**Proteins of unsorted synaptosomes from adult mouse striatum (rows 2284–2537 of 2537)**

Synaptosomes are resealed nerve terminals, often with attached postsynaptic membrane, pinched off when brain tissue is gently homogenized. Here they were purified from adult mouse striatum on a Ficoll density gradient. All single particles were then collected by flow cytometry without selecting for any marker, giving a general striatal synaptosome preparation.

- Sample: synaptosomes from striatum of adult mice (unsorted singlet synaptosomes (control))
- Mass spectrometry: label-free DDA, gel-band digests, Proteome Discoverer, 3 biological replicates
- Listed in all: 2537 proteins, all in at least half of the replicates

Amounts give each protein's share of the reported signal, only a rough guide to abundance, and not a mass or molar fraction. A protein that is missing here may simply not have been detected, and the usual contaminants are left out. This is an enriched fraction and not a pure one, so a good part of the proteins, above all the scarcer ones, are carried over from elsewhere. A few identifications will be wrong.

| gene | protein name | amount (ppm) | found in | known location |
| --- | --- | --- | --- | --- |
| Ermp1 | Endoplasmic reticulum metallopeptidase 1 | 3.7 | 3/3 | endoplasmic reticulum |
| Eml2 | Echinoderm microtubule-associated protein-like 2 | 3.7 | 3/3 | cytoplasm and cytoskeleton |
| Gng2 | Guanine nucleotide-binding protein G(I)/G(S)/G(O) subunit gamma-2 | 3.7 | 3/3 | cell membrane |
| Cyp2s1 | Cytochrome P450 2S1 | 3.7 | 3/3 | endoplasmic reticulum and microsome membrane |
| Nit1 | Deaminated glutathione amidase | 3.6 | 3/3 | mitochondrion and cytoplasm |
| Q91V76 | Ester hydrolase C11orf54 homolog | 3.6 | 3/3 | nucleus and cytoplasm |
| Lysmd1 | LysM and putative peptidoglycan-binding domain-containing protein 1 | 3.6 | 3/3 |  |
| Dtymk | Thymidylate kinase | 3.6 | 3/3 |  |
| Plcd1 | 1-phosphatidylinositol 4,5-bisphosphate phosphodiesterase delta-1 | 3.6 | 3/3 |  |
| Ipo4 | Importin-4 | 3.6 | 3/3 | cytoplasm and nucleus |
| Adgrb2 | Adhesion G protein-coupled receptor B2 | 3.5 | 3/3 | cell membrane and secreted |
| Ube2l3 | Ubiquitin-conjugating enzyme E2 L3 | 3.5 | 3/3 | nucleus and cytoplasm |
| Agap1 | Arf-GAP with GTPase, ANK repeat and PH domain-containing protein 1 | 3.5 | 3/3 | cytoplasm |
| Anxa4 | Annexin A4 | 3.5 | 3/3 | zymogen granule membrane |
| Ak5 | Adenylate kinase isoenzyme 5 | 3.5 | 3/3 | cytoplasm |
| Kcnab1 | Voltage-gated potassium channel subunit beta-1 | 3.5 | 3/3 | cytoplasm and membrane |
| Rab9a | Ras-related protein Rab-9A | 3.5 | 3/3 | cell membrane and endoplasmic reticulum |
| Tbrg4 | FAST kinase domain-containing protein 4 | 3.4 | 3/3 | mitochondrion |
| Akr1e2 | 1,5-anhydro-D-fructose reductase | 3.4 | 3/3 | cytoplasm |
| Slc17a8 | Vesicular glutamate transporter 3 | 3.4 | 3/3 | cytoplasmic vesicle and secretory vesicle |
| Oplah | 5-oxoprolinase | 3.4 | 3/3 | cytoplasm and cytosol |
| Ndufaf3 | NADH dehydrogenase [ubiquinone] 1 alpha subcomplex assembly factor 3 | 3.4 | 3/3 | nucleus and mitochondrion |
| Gltp | Glycolipid transfer protein | 3.4 | 3/3 | cytoplasm |
| Nlgn4l | Neuroligin 4-like | 3.4 | 3/3 | cell membrane and postsynaptic cell membrane |
| Idi1 | Isopentenyl-diphosphate Delta-isomerase 1 | 3.4 | 3/3 | peroxisome |
| Adam10 | Disintegrin and metalloproteinase domain-containing protein 10 | 3.3 | 3/3 | cell membrane and Golgi |
| Vps36 | Vacuolar protein-sorting-associated protein 36 | 3.3 | 3/3 | cytoplasm and endosome |
| Tcp11l1 | T-complex protein 11-like protein 1 | 3.3 | 3/3 |  |
| Ttc1 | Tetratricopeptide repeat protein 1 | 3.3 | 3/3 |  |
| Uggt1 | UDP-glucose:glycoprotein glucosyltransferase 1 | 3.3 | 3/3 | endoplasmic reticulum |
| Plgrkt | Plasminogen receptor (KT) | 3.3 | 3/3 | cell membrane |
| Padi2 | Protein-arginine deiminase type-2 | 3.3 | 3/3 | cytoplasm |
| Ly6h | Lymphocyte antigen 6H | 3.3 | 2/3 | cell membrane |
| Acyp1 | Acylphosphatase-1 | 3.3 | 3/3 |  |
| Shisa4 | Protein shisa-4 | 3.2 | 2/3 | membrane |
| S100a11 | Protein S100-A11 | 3.2 | 3/3 | cytoplasm and nucleus |
| Poldip2 | Polymerase delta-interacting protein 2 | 3.2 | 3/3 | mitochondrion and nucleus |
| Neto1 | Neuropilin and tolloid-like protein 1 | 3.2 | 3/3 | membrane and postsynaptic density membrane |
| Igbp1 | Immunoglobulin-binding protein 1 | 3.2 | 3/3 | cytoplasm |
| Dtd1 | D-aminoacyl-tRNA deacylase 1 | 3.2 | 2/3 | nucleus and cytoplasm |
| Arhgap39 | Rho GTPase-activating protein 39 | 3.2 | 3/3 | nucleus |
| Eif3i | Eukaryotic translation initiation factor 3 subunit I | 3.2 | 3/3 | cytoplasm |
| Emb | Embigin | 3.2 | 3/3 | cell membrane and synapse |
| Lrtm2 | Leucine-rich repeat and transmembrane domain-containing protein 2 | 3.2 | 3/3 | membrane |
| Prkab2 | 5'-AMP-activated protein kinase subunit beta-2 | 3.2 | 3/3 |  |
| Rhot2 | Mitochondrial Rho GTPase 2 | 3.2 | 3/3 | mitochondrion |
| Gfod1 | Glucose-fructose oxidoreductase domain-containing protein 1 | 3.2 | 3/3 | secreted |
| Ndufa3 | NADH dehydrogenase [ubiquinone] 1 alpha subcomplex subunit 3 | 3.2 | 2/3 | mitochondrion |
| Chkb | Choline/ethanolamine kinase | 3.2 | 3/3 |  |
| Chordc1 | Cysteine and histidine-rich domain-containing protein 1 | 3.2 | 3/3 |  |
| Vipas39 | Spermatogenesis-defective protein 39 homolog | 3.1 | 3/3 | cytoplasm and cytoplasmic vesicle |
| Nudt10 | Diphosphoinositol polyphosphate phosphohydrolase 3-alpha | 3.1 | 3/3 | cytoplasm |
| Hace1 | E3 ubiquitin-protein ligase HACE1 | 3.1 | 3/3 | Golgi and cytoplasm |
| Ric8a | Chaperone Ric-8A | 3.1 | 3/3 | cytoplasm and cell cortex |
| C2cd5 | C2 domain-containing protein 5 | 3.1 | 3/3 | cytoplasmic vesicle membrane and cytoplasm |
| Daam2 | Disheveled-associated activator of morphogenesis 2 | 3.1 | 3/3 |  |
| Glrx5 | Glutaredoxin-related protein 5, mitochondrial | 3.1 | 2/3 | mitochondrion |
| Islr2 | Immunoglobulin superfamily containing leucine-rich repeat protein 2 | 3.1 | 3/3 | cell membrane |
| Efr3a | Protein EFR3 homolog A | 3.1 | 3/3 | cell membrane and cytoplasm |
| Tubb1 | Tubulin beta-1 chain | 3.1 | 2/3 | cytoplasm and cytoskeleton |
| Dennd11 | DENN domain-containing protein 11 | 3.1 | 3/3 |  |
| Trappc12 | Trafficking protein particle complex subunit 12 | 3.1 | 3/3 | endoplasmic reticulum and nucleus |
| Mdp1 | Magnesium-dependent phosphatase 1 | 3 | 3/3 |  |
| Dlgap1 | Disks large-associated protein 1 | 3 | 3/3 | cell membrane and postsynaptic density |
| Itgam | Integrin alpha-M | 3 | 3/3 | cell membrane and membrane raft |
| Map1s | Microtubule-associated protein 1S | 3 | 3/3 | nucleus and cytoplasm |
| Sntb1 | Beta-1-syntrophin | 3 | 3/3 | cell membrane and sarcolemma |
| Impact | Protein IMPACT | 3 | 3/3 | cytoplasm |
| Acbd6 | Acyl-CoA-binding domain-containing protein 6 | 3 | 3/3 | cytoplasm and nucleus |
| Nisch | Nischarin | 3 | 3/3 | cell membrane and cytoplasm |
| Tsc1 | Hamartin | 3 | 3/3 | lysosome and cytoplasm |
| Appl2 | DCC-interacting protein 13-beta | 3 | 3/3 | early endosome membrane and nucleus |
| Krt19 | Keratin, type I cytoskeletal 19 | 2.9 | 3/3 |  |
| Psmc1 | 26S proteasome regulatory subunit 4 | 2.9 | 3/3 | cytoplasm and nucleus |
| Arl1 | ADP-ribosylation factor-like protein 1 | 2.9 | 3/3 | Golgi and membrane |
| Cox15 | Heme A synthase COX15 | 2.9 | 3/3 | mitochondrion |
| Aida | Axin interactor, dorsalization-associated protein | 2.9 | 3/3 |  |
| Prickle2 | Prickle-like protein 2 | 2.9 | 3/3 | nucleus |
| Lmtk3 | Serine/threonine-protein kinase LMTK3 | 2.9 | 3/3 | membrane and cell projection |
| Ppp6r3 | Serine/threonine-protein phosphatase 6 regulatory subunit 3 | 2.9 | 3/3 | cytoplasm and nucleus |
| Eif3e | Eukaryotic translation initiation factor 3 subunit E | 2.9 | 2/3 | cytoplasm and nucleus |
| Katnb1 | Katanin p80 WD40 repeat-containing subunit B1 | 2.9 | 3/3 | cytoplasm and cytoskeleton |
| Stx4 | Syntaxin-4 | 2.9 | 3/3 | cell membrane and cell projection |
| Camkk1 | Calcium/calmodulin-dependent protein kinase kinase 1 | 2.9 | 3/3 | cytoplasm and nucleus |
| Rpl3 | Large ribosomal subunit protein uL3 | 2.9 | 3/3 | nucleus and nucleolus |
| Cdh4 | Cadherin-4 | 2.9 | 2/3 | cell membrane |
| Eif5 | Eukaryotic translation initiation factor 5 | 2.8 | 2/3 | cytoplasm |
| Ampd3 | AMP deaminase 3 | 2.8 | 2/3 |  |
| Rpl13 | Large ribosomal subunit protein eL13 | 2.8 | 3/3 | cytoplasm |
| Vps25 | Vacuolar protein-sorting-associated protein 25 | 2.8 | 3/3 | cytoplasm and endosome membrane |
| Tfrc | Transferrin receptor protein 1 | 2.8 | 3/3 | cell membrane and melanosome |
| Nudt5 | ADP-sugar pyrophosphatase | 2.8 | 3/3 | nucleus |
| Cpm | Carboxypeptidase M | 2.8 | 3/3 | cell membrane |
| Csmd3 | CUB and sushi domain-containing protein 3 | 2.8 | 3/3 | cell membrane |
| Timmdc1 | Complex I assembly factor TIMMDC1, mitochondrial | 2.8 | 3/3 | mitochondrion |
| Pde4a | 3',5'-cyclic-AMP phosphodiesterase 4A | 2.8 | 3/3 | cytoplasm and cytosol |
| Ddx1 | ATP-dependent RNA helicase DDX1 | 2.7 | 3/3 | nucleus and cytoplasm |
| Gch1 | GTP cyclohydrolase 1 | 2.7 | 3/3 | cytoplasm and nucleus |
| Ptprj | Receptor-type tyrosine-protein phosphatase eta | 2.7 | 3/3 | cell membrane and cell projection |
| Tph2 | Tryptophan 5-hydroxylase 2 | 2.7 | 3/3 |  |
| Snx7 | Sorting nexin-7 | 2.7 | 2/3 | early endosome membrane |
| Memo1 | Protein MEMO1 | 2.7 | 3/3 |  |
| Irgm1 | Immunity-related GTPase family M protein 1 | 2.7 | 3/3 | Golgi and cell membrane |
| Smyd5 | Protein-lysine N-trimethyltransferase SMYD5 | 2.7 | 3/3 | cytoplasm |
| Psmf1 | Proteasome inhibitor PI31 subunit | 2.7 | 3/3 | cytoplasm and endoplasmic reticulum |
| Glrx | Glutaredoxin-1 | 2.7 | 3/3 | cytoplasm |
| Yes1 | Tyrosine-protein kinase Yes | 2.7 | 2/3 | cell membrane and cytoplasm |
| Sdk2 | Protein sidekick-2 | 2.7 | 3/3 | cell membrane and synapse |
| Sorcs3 | VPS10 domain-containing receptor SorCS3 | 2.7 | 2/3 | cell membrane and synaptic cell membrane |
| Nck1 | SH2/SH3 adapter protein Nck1 | 2.6 | 3/3 | cytoplasm and endoplasmic reticulum |
| Slc35f1 | Solute carrier family 35 member F1 | 2.6 | 3/3 | cytoplasmic vesicle and secretory vesicle |
| Fermt2 | Fermitin family homolog 2 | 2.6 | 3/3 | cytoplasm and cell cortex |
| Slc25a40 | Mitochondrial glutathione transporter SLC25A40 | 2.6 | 3/3 | mitochondrion |
| Shank1 | SH3 and multiple ankyrin repeat domains protein 1 | 2.5 | 3/3 | cytoplasm and synapse |
| Ccdc136 | Coiled-coil domain-containing protein 136 | 2.5 | 3/3 | cytoplasmic vesicle and secretory vesicle |
| Rps6ka2 | Ribosomal protein S6 kinase alpha-2 | 2.5 | 2/3 | nucleus and cytoplasm |
| Clic1 | Chloride intracellular channel protein 1 | 2.5 | 3/3 | nucleus and cytoplasm |
| Selenoi | Ethanolaminephosphotransferase 1 | 2.5 | 3/3 | endoplasmic reticulum |
| Wnk1 | Serine/threonine-protein kinase WNK1 | 2.5 | 3/3 | cytoplasm and nucleus |
| Sec13 | Protein SEC13 homolog | 2.5 | 3/3 | cytoplasmic vesicle and copii-coated vesicle membrane |
| Jagn1 | Protein jagunal homolog 1 | 2.5 | 3/3 | endoplasmic reticulum |
| Eml5 | Echinoderm microtubule-associated protein-like 5 | 2.4 | 3/3 | cytoplasm and cytoskeleton |
| Psph | Phosphoserine phosphatase | 2.4 | 3/3 | cytoplasm and cytosol |
| Cdk14 | Cyclin-dependent kinase 14 | 2.4 | 3/3 | cell membrane and cytoplasm |
| Kifap3 | Kinesin-associated protein 3 | 2.4 | 3/3 |  |
| Uchl5 | Ubiquitin carboxyl-terminal hydrolase isozyme L5 | 2.4 | 3/3 | cytoplasm and nucleus |
| Pgm2 | Phosphopentomutase | 2.4 | 3/3 | cytoplasm and cytosol |
| Copb2 | Coatomer subunit beta' | 2.4 | 2/3 | cytoplasm and cytosol |
| Znrd2 | Protein ZNRD2 | 2.4 | 3/3 | cytoplasm |
| Eif6 | Eukaryotic translation initiation factor 6 | 2.4 | 2/3 | cytoplasm and nucleus |
| Ppp2r2d | Serine/threonine-protein phosphatase 2A 55 kDa regulatory subunit B delta isoform | 2.3 | 2/3 | cytoplasm |
| Hnrnph2 | Heterogeneous nuclear ribonucleoprotein H2 | 2.3 | 2/3 | nucleus and nucleoplasm |
| Atg9a | Autophagy-related protein 9A | 2.3 | 3/3 | preautophagosomal structure membrane and cytoplasmic vesicle |
| Mpp1 | 55 kDa erythrocyte membrane protein | 2.3 | 3/3 | cell membrane and cell projection |
| Stx3 | Syntaxin-3 | 2.3 | 3/3 | membrane and photoreceptor inner segment |
| Ipcef1 | Interactor protein for cytohesin exchange factors 1 | 2.3 | 3/3 | cytoplasm and cell membrane |
| Stxbp3 | Syntaxin-binding protein 3 | 2.3 | 3/3 | cytoplasm and cytosol |
| Prdx4 | Peroxiredoxin-4 | 2.3 | 3/3 | cytoplasm and endoplasmic reticulum |
| Map2k6 | Dual specificity mitogen-activated protein kinase kinase 6 | 2.3 | 3/3 | nucleus and cytoplasm |
| Dcc | Netrin receptor DCC | 2.3 | 3/3 | membrane |
| Magi1 | Membrane-associated guanylate kinase, WW and PDZ domain-containing protein 1 | 2.2 | 3/3 | cytoplasm and cell membrane |
| Eif2s3x | Eukaryotic translation initiation factor 2 subunit 3, X-linked | 2.2 | 3/3 | cytoplasm and cytosol |
| Emc3 | ER membrane protein complex subunit 3 | 2.2 | 3/3 | endoplasmic reticulum |
| Mtap | S-methyl-5'-thioadenosine phosphorylase | 2.1 | 3/3 | cytoplasm and nucleus |
| Dock4 | Dedicator of cytokinesis protein 4 | 2.1 | 3/3 | cell membrane and cytoplasm |
| Mfsd6 | Major facilitator superfamily domain-containing protein 6 | 2.1 | 2/3 | membrane |
| Lman2 | Vesicular integral-membrane protein VIP36 | 2.1 | 3/3 | Golgi |
| Commd3 | COMM domain-containing protein 3 | 2.1 | 2/3 | cytoplasm and nucleus |
| Lyst | Lysosomal-trafficking regulator | 2.1 | 3/3 | cytoplasm |
| Ppp6r1 | Serine/threonine-protein phosphatase 6 regulatory subunit 1 | 2.1 | 3/3 | cytoplasm |
| Hnrnpa2b1 | Heterogeneous nuclear ribonucleoproteins A2/B1 | 2.1 | 3/3 | nucleus and nucleoplasm |
| Rras | Ras-related protein R-Ras | 2 | 3/3 | cell membrane |
| Strip1 | Striatin-interacting protein 1 | 2 | 3/3 | cytoplasm |
| Galc | Galactocerebrosidase | 2 | 3/3 | lysosome |
| Prkag1 | 5'-AMP-activated protein kinase subunit gamma-1 | 2 | 2/3 |  |
| Aldh1a7 | Aldehyde dehydrogenase, cytosolic 1 | 2 | 3/3 | cytoplasm |
| Rpl15 | Large ribosomal subunit protein eL15 | 2 | 3/3 | cytoplasm |
| Zer1 | Protein zer-1 homolog | 2 | 3/3 |  |
| Sigmar1 | Sigma non-opioid intracellular receptor 1 | 2 | 2/3 | nucleus and cytoplasmic vesicle |
| Ndufaf1 | Complex I intermediate-associated protein 30, mitochondrial | 1.9 | 2/3 | mitochondrion |
| Cacng3 | Voltage-dependent calcium channel gamma-3 subunit | 1.9 | 3/3 | membrane |
| Cdc42bpa | Serine/threonine-protein kinase MRCK alpha | 1.9 | 3/3 | cytoplasm and cell projection |
| Chn1 | N-chimaerin | 1.9 | 3/3 |  |
| Ptrh2 | Peptidyl-tRNA hydrolase 2, mitochondrial | 1.9 | 3/3 | mitochondrion |
| Ca4 | Carbonic anhydrase 4 | 1.9 | 2/3 | cell membrane |
| Stk32c | Serine/threonine-protein kinase 32C | 1.8 | 3/3 |  |
| Hnrnpk | Heterogeneous nuclear ribonucleoprotein K | 1.8 | 3/3 | cytoplasm and nucleus |
| Tpd52l1 | Tumor protein D53 | 1.8 | 2/3 |  |
| Homer2 | Homer protein homolog 2 | 1.8 | 3/3 | cytoplasm and cell membrane |
| Ocrl | Inositol polyphosphate 5-phosphatase OCRL | 1.7 | 3/3 | cytoplasmic vesicle and phagosome membrane |
| Babam2 | BRISC and BRCA1-A complex member 2 | 1.7 | 3/3 | cytoplasm and nucleus |
| Fundc2 | FUN14 domain-containing protein 2 | 1.7 | 2/3 | mitochondrion and nucleus |
| Fn3k | Fructosamine-3-kinase | 1.7 | 2/3 |  |
| Cyth1 | Cytohesin-1 | 1.7 | 3/3 | cell membrane and cytoplasm |
| Vkorc1l1 | Vitamin K epoxide reductase complex subunit 1-like protein 1 | 1.7 | 3/3 | endoplasmic reticulum |
| Zc2hc1a | Zinc finger C2HC domain-containing protein 1A | 1.7 | 2/3 |  |
| Ubtd1 | Ubiquitin domain-containing protein 1 | 1.7 | 3/3 |  |
| Hcn2 | Potassium/sodium hyperpolarization-activated cyclic nucleotide-gated channel 2 | 1.7 | 2/3 | cell membrane |
| Reps1 | RalBP1-associated Eps domain-containing protein 1 | 1.7 | 3/3 | membrane and clathrin-coated pit |
| Ttc9b | Tetratricopeptide repeat protein 9B | 1.6 | 2/3 |  |
| Dhrs4 | Dehydrogenase/reductase SDR family member 4 | 1.6 | 2/3 | peroxisome |
| Fbxo3 | F-box only protein 3 | 1.6 | 3/3 | nucleus |
| Ap1s1 | AP-1 complex subunit sigma-1A | 1.6 | 2/3 | Golgi and cytoplasmic vesicle membrane |
| Kcna5 | Potassium voltage-gated channel subfamily A member 5 | 1.6 | 3/3 | cell membrane |
| Atg16l1 | Autophagy-related protein 16-1 | 1.6 | 2/3 | cytoplasm and preautophagosomal structure membrane |
| Katnal1 | Katanin p60 ATPase-containing subunit A-like 1 | 1.6 | 3/3 | cytoplasm and cytoskeleton |
| Cpne3 | Copine-3 | 1.6 | 3/3 | nucleus and cytoplasm |
| Aimp1 | Aminoacyl tRNA synthase complex-interacting multifunctional protein 1 | 1.6 | 3/3 | nucleus and cytoplasm |
| Ralgapa1 | Ral GTPase-activating protein subunit alpha-1 | 1.6 | 3/3 | cytoplasm and nucleus |
| Arl2 | ADP-ribosylation factor-like protein 2 | 1.6 | 3/3 | mitochondrion and cytoplasm |
| Grik5 | Glutamate receptor ionotropic, kainate 5 | 1.6 | 2/3 | cell membrane and postsynaptic cell membrane |
| Ppox | Protoporphyrinogen oxidase | 1.5 | 2/3 | mitochondrion |
| Scn3a | Sodium channel protein type 3 subunit alpha | 1.5 | 3/3 | cell membrane and basal cell membrane |
| Neto2 | Neuropilin and tolloid-like protein 2 | 1.5 | 3/3 | cell membrane |
| Dctn5 | Dynactin subunit 5 | 1.5 | 3/3 | cytoplasm and cytoskeleton |
| Erlin1 | Erlin-1 | 1.5 | 2/3 | endoplasmic reticulum |
| RTRAF | RNA transcription, translation and transport factor protein | 1.5 | 2/3 | nucleus and cytoplasm |
| Hkdc1 | Hexokinase HKDC1 | 1.5 | 2/3 | cytoplasm and mitochondrion |
| Iglon5 | IgLON family member 5 | 1.5 | 3/3 | secreted |
| Kif5a | Kinesin heavy chain isoform 5A | 1.4 | 3/3 | cytoplasm and perinuclear region |
| Abcb9 | ABC-type oligopeptide transporter ABCB9 | 1.4 | 3/3 | lysosome |
| Iqcb1 | IQ calmodulin-binding motif-containing protein 1 | 1.4 | 2/3 | cytoplasm and cytoskeleton |
| Kif5b | Kinesin-1 heavy chain | 1.4 | 3/3 | cytoplasm and cytoskeleton |
| Naca | Nascent polypeptide-associated complex subunit alpha, muscle-specific form | 1.4 | 3/3 | cytoplasm and nucleus |
| Srp54 | Signal recognition particle subunit SRP54 | 1.4 | 3/3 | nucleus and cytoplasm |
| Arhgef12 | Rho guanine nucleotide exchange factor 12 | 1.4 | 3/3 | cytoplasm and membrane |
| Gpc6 | Glypican-6 | 1.4 | 3/3 | cell membrane and secreted |
| Kcnt1 | Potassium channel subfamily T member 1 | 1.4 | 3/3 | cell membrane |
| Erbin | Erbin | 1.3 | 2/3 | cell junction and hemidesmosome |
| Tab1 | TGF-beta-activated kinase 1 and MAP3K7-binding protein 1 | 1.3 | 3/3 | cytoplasm and cytosol |
| Vars1 | Valine--tRNA ligase | 1.3 | 3/3 |  |
| Lrrc8d | Volume-regulated anion channel subunit LRRC8D | 1.3 | 2/3 | cell membrane and endoplasmic reticulum |
| Guk1 | Guanylate kinase | 1.3 | 2/3 | photoreceptor inner segment and cytoplasm |
| Ap3m1 | AP-3 complex subunit mu-1 | 1.3 | 2/3 | Golgi and cytoplasmic vesicle membrane |
| Btbd17 | BTB/POZ domain-containing protein 17 | 1.3 | 2/3 | secreted |
| Tubgcp2 | Gamma-tubulin complex component 2 | 1.2 | 3/3 | cytoplasm and cytoskeleton |
| Mocs3 | Adenylyltransferase and sulfurtransferase MOCS3 | 1.2 | 3/3 | cytoplasm and cytosol |
| Tiam2 | Rho guanine nucleotide exchange factor TIAM2 | 1.2 | 2/3 | cytoplasm and cell projection |
| Kit | Mast/stem cell growth factor receptor Kit | 1.2 | 3/3 | cell membrane and cytoplasm |
| Kif17 | Kinesin-like protein KIF17 | 1.2 | 2/3 | cytoplasm and cytoskeleton |
| Rab8a | Ras-related protein Rab-8A | 1.1 | 2/3 | cell membrane and Golgi |
| Srprb | Signal recognition particle receptor subunit beta | 1.1 | 3/3 | endoplasmic reticulum |
| Cpd | Carboxypeptidase D | 1.1 | 3/3 | cell membrane |
| Nsdhl | Sterol-4-alpha-carboxylate 3-dehydrogenase, decarboxylating | 1 | 3/3 | endoplasmic reticulum and lipid droplet |
| Plcl1 | Inactive phospholipase C-like protein 1 | 1 | 3/3 | cytoplasm |
| Fxyd6 | FXYD domain-containing ion transport regulator 6 | 0.98 | 2/3 | cell membrane |
| Flii | Protein flightless-1 homolog | 0.94 | 3/3 | nucleus and cytoplasm |
| Impdh1 | Inosine-5'-monophosphate dehydrogenase 1 | 0.92 | 3/3 | cytoplasm and nucleus |
| Unc5a | Netrin receptor UNC5A | 0.9 | 3/3 | cell membrane and membrane raft |
| Spart | Spartin | 0.89 | 2/3 | cytoplasm and midbody |
| Nudt16 | U8 snoRNA-decapping enzyme | 0.89 | 3/3 | nucleus and nucleolus |
| Stat1 | Signal transducer and activator of transcription 1 | 0.88 | 3/3 | cytoplasm and nucleus |
| Slc27a1 | Long-chain fatty acid transport protein 1 | 0.84 | 3/3 | cell membrane and mitochondrion |
| Camk1 | Calcium/calmodulin-dependent protein kinase type 1 | 0.83 | 3/3 | cytoplasm and nucleus |
| Camsap3 | Calmodulin-regulated spectrin-associated protein 3 | 0.82 | 2/3 | cytoplasm and cytoskeleton |
| Cnnm2 | Metal transporter CNNM2 | 0.82 | 3/3 | cell membrane |
| Unk | RING finger protein unkempt homolog | 0.81 | 2/3 | cytoplasm |
| Ttc39c | Tetratricopeptide repeat protein 39C | 0.79 | 3/3 |  |
| Nol3 | Nucleolar protein 3 | 0.75 | 2/3 | cytoplasm and mitochondrion |
| Ddt | D-dopachrome decarboxylase | 0.69 | 3/3 | cytoplasm |
| Dnajb6 | DnaJ homolog subfamily B member 6 | 0.65 | 3/3 | cytoplasm and perinuclear region |
| Mindy2 | Ubiquitin carboxyl-terminal hydrolase MINDY-2 | 0.65 | 2/3 |  |
| Rgs17 | Regulator of G-protein signaling 17 | 0.62 | 3/3 | membrane and synapse |
| Cfap418 | Cilia- and flagella-associated protein 418 | 0.6 | 3/3 | cytoplasm and photoreceptor inner segment |
| Ppp4c | Serine/threonine-protein phosphatase 4 catalytic subunit | 0.6 | 3/3 | cytoplasm and nucleus |
| Arhgap33 | Rho GTPase-activating protein 33 | 0.59 | 2/3 | cell membrane |
| Grm8 | Metabotropic glutamate receptor 8 | 0.5 | 2/3 | cell membrane |
| Asphd2 | Aspartate beta-hydroxylase domain-containing protein 2 | 0.5 | 2/3 | membrane |
| Snx3 | Sorting nexin-3 | 0.46 | 2/3 | early endosome and cytoplasmic vesicle |
| Chrnb2 | Neuronal acetylcholine receptor subunit beta-2 | 0.42 | 3/3 | synaptic cell membrane and cell membrane |
| Sec23b | Protein transport protein Sec23B | 0.41 | 3/3 | cytoplasmic vesicle and copii-coated vesicle membrane |
| Rmnd5a | E3 ubiquitin-protein ligase RMND5A | 0.28 | 2/3 | nucleus and nucleoplasm |
| Kcnc1 | Voltage-gated potassium channel KCNC1 | 0.26 | 2/3 | cell membrane and cell projection |
| Get4 | Golgi to ER traffic protein 4 homolog | 0.22 | 2/3 | cytoplasm and cytosol |